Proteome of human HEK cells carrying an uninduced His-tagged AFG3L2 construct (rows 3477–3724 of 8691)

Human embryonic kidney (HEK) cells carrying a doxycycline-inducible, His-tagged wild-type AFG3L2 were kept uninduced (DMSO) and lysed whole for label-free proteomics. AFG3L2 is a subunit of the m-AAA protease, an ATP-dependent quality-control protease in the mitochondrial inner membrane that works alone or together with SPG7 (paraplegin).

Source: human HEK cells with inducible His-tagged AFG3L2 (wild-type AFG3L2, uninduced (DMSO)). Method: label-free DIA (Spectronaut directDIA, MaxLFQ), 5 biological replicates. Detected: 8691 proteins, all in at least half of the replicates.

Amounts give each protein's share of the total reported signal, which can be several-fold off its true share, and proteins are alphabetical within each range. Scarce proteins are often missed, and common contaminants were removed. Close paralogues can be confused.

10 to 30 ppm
ABCB1 (ATP-dependent translocase ABCB1); ABHD10 (Palmitoyl-protein thioesterase ABHD10, mitochondrial); ABL2 (Tyrosine-protein kinase ABL2); ACAD11 (Acyl-CoA dehydrogenase family member 11); ACO1 (Cytoplasmic aconitate hydratase); ACYP2 (Acylphosphatase-2); ADGRL2 (Adhesion G protein-coupled receptor L2); AFF4 (AF4/FMR2 family member 4); AIDA (Axin interactor, dorsalization-associated protein); AK6 (Adenylate kinase isoenzyme 6); ALG3 (Dol-P-Man:Man(5)GlcNAc(2)-PP-Dol alpha-1,3-mannosyltransferase); AMPD2 (AMP deaminase 2); ANAPC10 (Anaphase-promoting complex subunit 10); APLP2 (Amyloid beta precursor like protein 2); ARG2 (Arginase-2, mitochondrial); ARHGEF16 (Rho guanine nucleotide exchange factor 16); ATG101 (Autophagy-related protein 101); ATP11C (Phospholipid-transporting ATPase IG); ATP13A1 (Endoplasmic reticulum transmembrane helix translocase); ATP2B4 (Plasma membrane calcium-transporting ATPase 4); AURKA (Aurora kinase A); BRCC3 (Lys-63-specific deubiquitinase BRCC36); BRD7 (Bromodomain-containing protein 7); BRMS1 (Breast cancer metastasis-suppressor 1); C1orf198 (Uncharacterized protein C1orf198); CAMSAP1 (Calmodulin-regulated spectrin-associated protein 1); CAPN7 (Calpain-7); CARMIL2 (Capping protein, Arp2/3 and myosin-I linker protein 2).
CBL (E3 ubiquitin-protein ligase CBL); CCDC9 (Coiled-coil domain-containing protein 9); CCDC97 (Coiled-coil domain-containing protein 97); CDC20 (Cell division cycle protein 20 homolog); CDCA7L (Cell division cycle-associated 7-like protein); CDIPT (CDP-diacylglycerol--inositol 3-phosphatidyltransferase); CENPB (Major centromere autoantigen B); CENPC (Centromere protein C); CENPU (Centromere protein U); CEP135 (Centrosomal protein of 135 kDa); CEP41 (Centrosomal protein of 41 kDa); CHD2 (Chromodomain-helicase-DNA-binding protein 2); CLPP (ATP-dependent Clp protease proteolytic subunit, mitochondrial); CLU (Clusterin); CNNM3 (Metal transporter CNNM3); COA1 (Cytochrome c oxidase assembly factor 1 homolog); COG6 (Conserved oligomeric Golgi complex subunit 6); COL4A2 (Collagen alpha-2(IV) chain); CORO1A (Coronin-1A); CTDP1 (RNA polymerase II subunit A C-terminal domain phosphatase); CTSZ (Cathepsin Z); CUL7 (Cullin-7); CXXC1 (CXXC-type zinc finger protein 1); DDX12P (Putative ATP-dependent DNA helicase DDX12); DDX28 (Probable ATP-dependent RNA helicase DDX28); DENND4A (C-myc promoter-binding protein); DENND4C (DENN domain-containing protein 4C); DHPS (Deoxyhypusine synthase).
DHRS7B (Dehydrogenase/reductase SDR family member 7B); DNAJC11 (DnaJ homolog subfamily C member 11); DNAJC3 (DnaJ homolog subfamily C member 3); DNAJC6 (Auxilin); DOP1B (Protein DOP1B); DSN1 (Kinetochore-associated protein DSN1 homolog); E2F4 (Transcription factor E2F4); ECT2 (Protein ECT2); EIF2AK4 (eIF-2-alpha kinase GCN2); ENDOG (Endonuclease G, mitochondrial); EPHA2 (Ephrin type-A receptor 2); ERCC3 (General transcription and DNA repair factor IIH helicase/translocase subunit XPB); ERICH1 (Glutamate-rich protein 1); FABP5 (Fatty acid-binding protein 5); FAM20B (Glycosaminoglycan xylosylkinase); FAM83D (Protein FAM83D); FASTKD5 (FAST kinase domain-containing protein 5, mitochondrial); FKRP (Ribitol 5-phosphate transferase FKRP); FNDC3A (Fibronectin type-III domain-containing protein 3A); FNTB (Protein farnesyltransferase subunit beta); FYCO1 (FYVE and coiled-coil domain-containing protein 1); GABPB1 (GA-binding protein subunit beta-1); GARRE1 (Granule associated Rac and RHOG effector protein 1); GCFC2 (Intron Large complex component GCFC2); GGA3 (ADP-ribosylation factor-binding protein GGA3); GINS2 (DNA replication complex GINS protein PSF2); GINS4 (DNA replication complex GINS protein SLD5); GMPR2 (GMP reductase 2).
GOLGA4 (Golgin subfamily A member 4); GOLPH3L (Golgi phosphoprotein 3-like); GTF3C2 (General transcription factor 3C polypeptide 2); GULP1 (PTB domain-containing engulfment adapter protein 1); HCCS (Holocytochrome c-type synthase); HEATR5B (HEAT repeat-containing protein 5B); HOMER1 (Homer protein homolog 1); HPS6 (BLOC-2 complex member HPS6); ICE2 (Little elongation complex subunit 2); IGSF8 (Immunoglobulin superfamily member 8); INPP5F (Phosphatidylinositide phosphatase SAC2); IPO13 (Importin-13); KBTBD11 (Kelch repeat and BTB domain-containing protein 11); KCT2 (Keratinocyte-associated transmembrane protein 2); KHDC4 (KH homology domain-containing protein 4); L3MBTL3 (Lethal(3)malignant brain tumor-like protein 3); LACTB2 (Endoribonuclease LACTB2); LDLRAP1 (Low density lipoprotein receptor adapter protein 1); LGMN (Legumain); LIG4 (DNA ligase 4); LRCH1 (Leucine-rich repeat and calponin homology domain-containing protein 1); LYN (Tyrosine-protein kinase Lyn); LZIC (Protein LZIC); MAN1B1 (Endoplasmic reticulum mannosyl-oligosaccharide 1,2-alpha-mannosidase); MAP3K7 (Mitogen-activated protein kinase kinase kinase 7); MAP7D2 (MAP7 domain-containing protein 2); MAPT (Microtubule-associated protein tau); MASTL (Serine/threonine-protein kinase greatwall).
MCAM (Cell surface glycoprotein MUC18); MFAP1 (Microfibrillar-associated protein 1); MFN2 (Mitofusin-2); MGAT1 (Alpha-1,3-mannosyl-glycoprotein 2-beta-N-acetylglucosaminyltransferase); MIER1 (Mesoderm induction early response protein 1); MINDY3 (Ubiquitin carboxyl-terminal hydrolase MINDY-3); MMACHC (Cyanocobalamin reductase / alkylcobalamin dealkylase); MNAT1 (CDK-activating kinase assembly factor MAT1); MPDZ (Multiple PDZ domain protein); MRGBP (MRG/MORF4L-binding protein); MRPL49 (Large ribosomal subunit protein mL49); MT-ND5 (NADH-ubiquinone oxidoreductase chain 5); MYCBP2 (E3 ubiquitin-protein ligase MYCBP2); NAA20 (N-alpha-acetyltransferase 20); NBAS (NBAS subunit of NRZ tethering complex); NCKIPSD (NCK-interacting protein with SH3 domain); NCOR2 (Nuclear receptor corepressor 2); NDUFAF1 (Complex I intermediate-associated protein 30, mitochondrial); NEDD1 (Protein NEDD1); NEFL (Neurofilament light polypeptide); NFKBIB (NF-kappa-B inhibitor beta); NMD3 (60S ribosomal export protein NMD3); NME3 (Nucleoside diphosphate kinase 3); NPTN (Neuroplastin); NT5DC3 (5'-nucleotidase domain-containing protein 3); NUDCD3 (NudC domain-containing protein 3); NUMBL (Numb-like protein); OSBPL6 (Oxysterol-binding protein-related protein 6).
OSTC (Oligosaccharyltransferase complex subunit OSTC); PAK1IP1 (p21-activated protein kinase-interacting protein 1); PARG (Poly(ADP-ribose) glycohydrolase); PC (Pyruvate carboxylase, mitochondrial); PCYOX1L (Prenylcysteine oxidase 1-like); PDE4DIP (Myomegalin); PHAF1 (Phagosome assembly factor 1); PHF6 (PHD finger protein 6); PHF8 (Histone lysine demethylase PHF8); PHKA2 (Phosphorylase b kinase regulatory subunit alpha, liver isoform); PIGG (GPI ethanolamine phosphate transferase 2, catalytic subunit); PIR (Pirin); PMS1 (PMS1 protein homolog 1); POLR2J (DNA-directed RNA polymerase II subunit RPB11-a); PPP2R1B (Serine/threonine-protein phosphatase 2A 65 kDa regulatory subunit A beta isoform); PRKD2 (Serine/threonine-protein kinase D2); PSMB3 (Proteasome subunit beta type-3); PTCD1 (Pentatricopeptide repeat-containing protein 1, mitochondrial); PTGR2 (Prostaglandin reductase 2); PTPN14 (Tyrosine-protein phosphatase non-receptor type 14); PTPRF (Receptor-type tyrosine-protein phosphatase F); PVR (Poliovirus receptor); QPCTL (Glutaminyl-peptide cyclotransferase-like protein); QRSL1 (Glutamyl-tRNA(Gln) amidotransferase subunit A, mitochondrial); RAB23 (Ras-related protein Rab-23); RAB24 (Ras-related protein Rab-24); RAD51AP1 (RAD51-associated protein 1); RBM15B (Putative RNA-binding protein 15B).
RBM3 (RNA-binding protein 3); RBP7 (Retinoid-binding protein 7); REL (Proto-oncogene c-Rel); RIC8A (Chaperone Ric-8A); RNF213 (E3 ubiquitin-protein ligase RNF213); RNF214 (RING finger protein 214); RPF1 (Ribosome production factor 1); RPS6KA5 (Ribosomal protein S6 kinase alpha-5); RPS6KB2 (Ribosomal protein S6 kinase beta-2); RPS7 (Small ribosomal subunit protein eS7); RPUSD2 (Pseudouridylate synthase RPUSD2); SCYL1 (N-terminal kinase-like protein); SELENON (Selenoprotein N); SELENOO (Protein adenylyltransferase SelO, mitochondrial); SENP1 (Sentrin-specific protease 1); SETDB2 (Histone-lysine N-methyltransferase SETDB2); SF3B5 (Splicing factor 3B subunit 5); SGF29 (SAGA-associated factor 29); SHKBP1 (SH3KBP1-binding protein 1); SKA2 (Spindle and kinetochore-associated protein 2); SLC12A6 (Solute carrier family 12 member 6); SLC16A1 (Monocarboxylate transporter 1); SLC25A21 (Mitochondrial 2-oxodicarboxylate carrier); SLC25A22 (Mitochondrial glutamate carrier 1); SLC37A4 (Glucose-6-phosphate exchanger SLC37A4); SLC39A6 (Zinc transporter ZIP6); SMARCA2 (SWI/SNF-related matrix-associated actin-dependent regulator of chromatin subfamily A member 2); SNAPC4 (snRNA-activating protein complex subunit 4).
SNX3 (Sorting nexin-3); SPAG5 (Sperm-associated antigen 5); STARD7 (StAR-related lipid transfer protein 7, mitochondrial); STX6 (Syntaxin-6); SV2A (Synaptic vesicle glycoprotein 2A); SVIL (Supervillin); SYNRG (Synergin gamma); TACO1 (Translational activator of cytochrome c oxidase 1); TAF4 (Transcription initiation factor TFIID subunit 4); TAF5L (TAF5-like RNA polymerase II p300/CBP-associated factor-associated factor 65 kDa subunit 5L); TANC1 (Protein TANC1); TARS3 (Threonine--tRNA ligase 2, cytoplasmic); TBC1D17 (TBC1 domain family member 17); TBC1D23 (TBC1 domain family member 23); TCF20 (Transcription factor 20); TLE1 (Transducin-like enhancer protein 1); TMF1 (TATA element modulatory factor); TOM1L2 (TOM1-like protein 2); TOX4 (TOX high mobility group box family member 4); TP53I3 (Quinone oxidoreductase PIG3); TP53RK (EKC/KEOPS complex subunit TP53RK); TRIM56 (E3 ubiquitin-protein ligase TRIM56); TRIP11 (Thyroid receptor-interacting protein 11); TSC22D2 (TSC22 domain family protein 2); TSEN54 (tRNA-splicing endonuclease subunit Sen54); TSR2 (Pre-rRNA-processing protein TSR2 homolog); TTC27 (Tetratricopeptide repeat protein 27); TTC33 (Tetratricopeptide repeat protein 33).
TUBGCP6 (Gamma-tubulin complex component 6); TUT4 (Terminal uridylyltransferase 4); TWNK (Twinkle mtDNA helicase); TXNRD2 (Thioredoxin reductase 2, mitochondrial); UAP1L1 (UDP-N-acetylhexosamine pyrophosphorylase-like protein 1); UBAC2 (Ubiquitin-associated domain-containing protein 2); UBE2Q1 (Ubiquitin-conjugating enzyme E2 Q1); UNK (RING finger protein unkempt homolog); URGCP (Up-regulator of cell proliferation); USP1 (Ubiquitin carboxyl-terminal hydrolase 1); USP28 (Ubiquitin carboxyl-terminal hydrolase 28); UTP6 (U3 small nucleolar RNA-associated protein 6 homolog); VAMP8 (Vesicle-associated membrane protein 8); VANGL1 (Vang-like protein 1); VMA12 (Vacuolar ATPase assembly protein VMA12); WASHC1 (WASH complex subunit 1); WDR91 (WD repeat-containing protein 91); XIAP (E3 ubiquitin-protein ligase XIAP); YWHAG (14-3-3 protein gamma); ZBED1 (E3 SUMO-protein ligase ZBED1); ZC3H14 (Zinc finger CCCH domain-containing protein 14); ZNF318 (Zinc finger protein 318); ZNHIT6 (Box C/D snoRNA protein 1); ZYG11B (Protein zyg-11 homolog B).